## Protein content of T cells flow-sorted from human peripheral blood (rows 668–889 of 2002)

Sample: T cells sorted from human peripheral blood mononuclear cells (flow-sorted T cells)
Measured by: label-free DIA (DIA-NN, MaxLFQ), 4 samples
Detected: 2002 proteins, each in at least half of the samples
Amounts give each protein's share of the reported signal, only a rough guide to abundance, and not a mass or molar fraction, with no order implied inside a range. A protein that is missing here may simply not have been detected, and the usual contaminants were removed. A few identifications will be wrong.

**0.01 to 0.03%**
A2ML1 (Alpha-2-macroglobulin-like protein 1)
AAK1 (AP2-associated protein kinase 1)
ACADM (Medium-chain specific acyl-CoA dehydrogenase, mitochondrial)
ACOT9 (Acyl-coenzyme A thioesterase 9, mitochondrial)
ACTG2 (Actin, gamma-enteric smooth muscle)
ACTL6A (Actin-like protein 6A)
ADA (Adenosine deaminase)
ADAR (Double-stranded RNA-specific adenosine deaminase)
ADD1 (Alpha-adducin)
ADH5 (Alcohol dehydrogenase class-3)
ADRM1 (Proteasomal ubiquitin receptor ADRM1)
AFG3L2 (Mitochondrial inner membrane m-AAA protease component AFG3L2)
AGFG1 (Arf-GAP domain and FG repeat-containing protein 1)
AHSA1 (Activator of 90 kDa heat shock protein ATPase homolog 1)
ALDH2 (Aldehyde dehydrogenase, mitochondrial)
AP2B1 (AP-2 complex subunit beta)
AP2M1 (AP-2 complex subunit mu)
API5 (Apoptosis inhibitor 5)
ARCN1 (Coatomer subunit delta)
ARF5 (ADP-ribosylation factor 5)
ARHGAP25 (Rho GTPase-activating protein 25)
ARHGAP30 (Rho GTPase-activating protein 30)
ARHGAP45 (Rho GTPase-activating protein 45)
ARVCF (Splicing regulator ARVCF)
ATP2A2 (Sarcoplasmic/endoplasmic reticulum calcium ATPase 2)
ATP5PB (ATP synthase peripheral stalk subunit b, mitochondrial)
ATP5PO (ATP synthase peripheral stalk subunit OSCP, mitochondrial)
ATP6V1A (V-type proton ATPase catalytic subunit A)
ATP6V1B2 (V-type proton ATPase subunit B, brain isoform)
BLVRA (Biliverdin reductase A)
BOD1L1 (Biorientation of chromosomes in cell division protein 1-like 1)
BTF3L4 (Transcription factor BTF3 homolog 4)
CAB39 (Calcium-binding protein 39)
CACYBP (Calcyclin-binding protein)
CAMK4 (Calcium/calmodulin-dependent protein kinase type IV)
CBR3 (Carbonyl reductase [NADPH] 3)
CBX5 (Chromobox protein homolog 5)
CD247 (T-cell surface glycoprotein CD3 zeta chain)
CD3D (T-cell surface glycoprotein CD3 delta chain)
CD3G (T-cell surface glycoprotein CD3 gamma chain)
CD5 (T-cell surface glycoprotein CD5)
CDV3 (Protein CDV3 homolog)
CKM (Creatine kinase M-type)
COPA (Coatomer subunit alpha)
COPS3 (COP9 signalosome complex subunit 3)
CPNE1 (Copine-1)
CPSF6 (Cleavage and polyadenylation specificity factor subunit 6)
CRLF3 (Cytokine receptor-like factor 3)
CSE1L (Exportin-2)
CTBP1 (C-terminal-binding protein 1)
CTSG (Cathepsin G)
CTSZ (Cathepsin Z)
CYC1 (Cytochrome c1, heme protein, mitochondrial)
CYCS (Cytochrome c)
CYFIP2 (Cytoplasmic FMR1-interacting protein 2)
DAD1 (Dolichyl-diphosphooligosaccharide--protein glycosyltransferase subunit DAD1)
DCPS (m7GpppX diphosphatase)
DDRGK1 (DDRGK domain-containing protein 1)
DENND2D (DENN domain-containing protein 2D)
DENR (Density-regulated protein)
DNAJA1 (DnaJ homolog subfamily A member 1)
DNAJB1 (DnaJ homolog subfamily B member 1)
DNAJC9 (DnaJ homolog subfamily C member 9)
DNM2 (Dynamin-2)
DNPEP (Aspartyl aminopeptidase)
DOCK2 (Dedicator of cytokinesis protein 2)
DOK2 (Docking protein 2)
DPYSL2 (Dihydropyrimidinase-related protein 2)
DYNC1H1 (Cytoplasmic dynein 1 heavy chain 1)
DYNC1I2 (Cytoplasmic dynein 1 intermediate chain 2)
DYNC1LI1 (Cytoplasmic dynein 1 light intermediate chain 1)
EDF1 (Endothelial differentiation-related factor 1)
EIF1AY/EIF1AX (Eukaryotic translation initiation factor 1A, Y-chromosomal)
EIF3I (Eukaryotic translation initiation factor 3 subunit I)
EIF3J (Eukaryotic translation initiation factor 3 subunit J)
EIF3L (Eukaryotic translation initiation factor 3 subunit L)
EIF4A2 (Eukaryotic initiation factor 4A-II)
ELANE (Neutrophil elastase)
ERAP1 (Endoplasmic reticulum aminopeptidase 1)
FARSB (Phenylalanine--tRNA ligase beta subunit)
FCN1 (Ficolin-1)
FHL1 (Four and a half LIM domains protein 1)
FLII (Protein flightless-1 homolog)
GARS1 (Glycine--tRNA ligase)
GBA1 (Lysosomal acid glucosylceramidase)
GIMAP5 (GTPase IMAP family member 5)
GIMAP7 (GTPase IMAP family member 7)
GLS (Glutaminase kidney isoform, mitochondrial)
GMPR2 (GMP reductase 2)
GNA13 (Guanine nucleotide-binding protein subunit alpha-13)
GPX1 (Glutathione peroxidase 1)
GSN (Gelsolin)
HDGFL2 (Hepatoma-derived growth factor-related protein 2)
HIBADH (3-hydroxyisobutyrate dehydrogenase, mitochondrial)
HMGB3 (High mobility group protein B3)
HNRNPUL1 (Heterogeneous nuclear ribonucleoprotein U-like protein 1)
HSPB1 (Heat shock protein beta-1)
IARS2 (Isoleucine--tRNA ligase, mitochondrial)
ICAM3 (Intercellular adhesion molecule 3)
IDH3A (Isocitrate dehydrogenase [NAD] subunit alpha, mitochondrial)
ILF2 (Interleukin enhancer-binding factor 2)
IST1 (IST1 homolog)
KARS1 (Lysine--tRNA ligase)
KCNAB2 (Voltage-gated potassium channel subunit beta-2)
KCTD12 (BTB/POZ domain-containing protein KCTD12)
LARS1 (Leucine--tRNA ligase, cytoplasmic)
LMAN2 (Vesicular integral-membrane protein VIP36)
LRPPRC (Leucine-rich PPR motif-containing protein, mitochondrial)
LRRC47 (Leucine-rich repeat-containing protein 47)
LYPLA1 (Acyl-protein thioesterase 1)
ME2 (NAD-dependent malic enzyme, mitochondrial)
METAP2 (Methionine aminopeptidase 2)
MPI (Mannose-6-phosphate isomerase)
MSL1 (Male-specific lethal 1 homolog)
MTDH (Protein LYRIC)
MTHFD1 (C-1-tetrahydrofolate synthase, cytoplasmic)
MYH4 (Myosin-4)
NAPRT (Nicotinate phosphoribosyltransferase)
NARS1 (Asparagine--tRNA ligase, cytoplasmic)
NASP (Nuclear autoantigenic sperm protein)
NAXE (NAD(P)H-hydrate epimerase)
NCCRP1 (F-box only protein 50)
NDUFA10 (NADH dehydrogenase [ubiquinone] 1 alpha subcomplex subunit 10, mitochondrial)
NDUFA12 (NADH dehydrogenase [ubiquinone] 1 alpha subcomplex subunit 12)
NEDD8 (Ubiquitin-like protein NEDD8)
NFATC2 (Nuclear factor of activated T-cells, cytoplasmic 2)
NFKB1 (Nuclear factor NF-kappa-B p105 subunit)
NME2 (Nucleoside diphosphate kinase B)
NOSIP (Nitric oxide synthase-interacting protein)
NUDC (Nuclear migration protein nudC)
NUDT5 (ADP-sugar pyrophosphatase)
NUMA1 (Nuclear mitotic apparatus protein 1)
NUP210 (Nuclear pore membrane glycoprotein 210)
OGFR (Opioid growth factor receptor)
OPTN (Optineurin)
OXSR1 (Serine/threonine-protein kinase OSR1)
PARVG (Gamma-parvin)
PCNA (Proliferating cell nuclear antigen)
PCNP (PEST proteolytic signal-containing nuclear protein)
PDCD10 (Programmed cell death protein 10)
PDLIM2 (PDZ and LIM domain protein 2)
PFKP (ATP-dependent 6-phosphofructokinase, platelet type)
PIK3CD (Phosphatidylinositol 4,5-bisphosphate 3-kinase catalytic subunit delta isoform)
PLBD1 (Phospholipase B-like 1)
PLBD2 (Putative phospholipase B-like 2)
PNP (Purine nucleoside phosphorylase)
PPP1R18 (Phostensin)
PPP1R9B (Neurabin-2)
PPP3CA (Protein phosphatase 3 catalytic subunit alpha)
PREP (Prolyl endopeptidase)
PRKCSH (Glucosidase 2 subunit beta)
PRPF8 (Pre-mRNA-processing-splicing factor 8)
PSMB6 (Proteasome subunit beta type-6)
PSMB8 (Proteasome subunit beta type-8)
PSMC1 (26S proteasome regulatory subunit 4)
PSMD11 (26S proteasome non-ATPase regulatory subunit 11)
PSMD7 (26S proteasome non-ATPase regulatory subunit 7)
PTER (N-acetyltaurine hydrolase)
PTPA (Serine/threonine-protein phosphatase 2A activator)
PUM1 (Pumilio homolog 1)
PYCARD (Apoptosis-associated speck-like protein containing a CARD)
PYGB (Glycogen phosphorylase, brain form)
RAB10 (Ras-related protein Rab-10)
RAB5B (Ras-related protein Rab-5B)
RAP2B (Ras-related protein Rap-2b)
RARS1 (Arginine--tRNA ligase, cytoplasmic)
RAVER1 (Ribonucleoprotein PTB-binding 1)
RBM12 (RNA-binding protein 12)
RBM25 (RNA-binding protein 25)
RBM4 (RNA-binding protein 4)
RCSD1 (CapZ-interacting protein)
RELA (Transcription factor p65)
RGS10 (Regulator of G-protein signaling 10)
RGS18 (Regulator of G-protein signaling 18)
RNPEP (Aminopeptidase B)
RPLP2 (Large ribosomal subunit protein P2)
RPRD1B (Regulation of nuclear pre-mRNA domain-containing protein 1B)
RPS10 (Small ribosomal subunit protein eS10)
RPS12 (Small ribosomal subunit protein eS12)
RPS6KA3 (Ribosomal protein S6 kinase alpha-3)
RSL1D1 (Ribosomal L1 domain-containing protein 1)
RUNX3 (Runt-related transcription factor 3)
RUVBL1 (RuvB-like 1)
SAE1 (SUMO-activating enzyme subunit 1)
SARS1 (Serine--tRNA ligase, cytoplasmic)
SEC22B (Vesicle-trafficking protein SEC22b)
SEC61B (Protein transport protein Sec61 subunit beta)
SERPINA12 (Serpin A12)
SERPINB8 (Serpin B8)
SF1 (Splicing factor 1)
SF3A3 (Splicing factor 3A subunit 3)
SF3B1 (Splicing factor 3B subunit 1)
SHMT2 (Serine hydroxymethyltransferase, mitochondrial)
SIT1 (Signaling threshold-regulating transmembrane adapter 1)
SLC25A1 (Tricarboxylate transport protein, mitochondrial)
SLC25A24 (Mitochondrial adenyl nucleotide antiporter SLC25A24)
SLC25A6 (ADP/ATP translocase 3)
SLFN5 (Schlafen family member 5)
SMC1A (Structural maintenance of chromosomes protein 1A)
SMC3 (Structural maintenance of chromosomes protein 3)
SNRPB2 (U2 small nuclear ribonucleoprotein B'')
STAT5B (Signal transducer and activator of transcription 5B)
STK10 (Serine/threonine-protein kinase 10)
SUN2 (SUN domain-containing protein 2)
TAP1 (Antigen peptide transporter 1)
TARS1 (Threonine--tRNA ligase 1, cytoplasmic)
TIAL1 (Nucleolysin TIAR)
TMX4 (Thioredoxin-related transmembrane protein 4)
TNPO1 (Transportin-1)
TPD52L2 (Tumor protein D54)
TWF2 (Twinfilin-2)
TXNL1 (Thioredoxin-like protein 1)
TXNRD1 (Thioredoxin reductase 1, cytoplasmic)
UBA2 (SUMO-activating enzyme subunit 2)
UBLCP1 (Ubiquitin-like domain-containing CTD phosphatase 1)
UFM1 (Ubiquitin-fold modifier 1)
UGGT1 (UDP-glucose:glycoprotein glucosyltransferase 1)
UQCRC1 (Cytochrome b-c1 complex subunit 1, mitochondrial)
VASP (Vasodilator-stimulated phosphoprotein)
VPS26A (Vacuolar protein sorting-associated protein 26A)
WDR82 (WD repeat-containing protein 82)
ZAP70 (Tyrosine-protein kinase ZAP-70)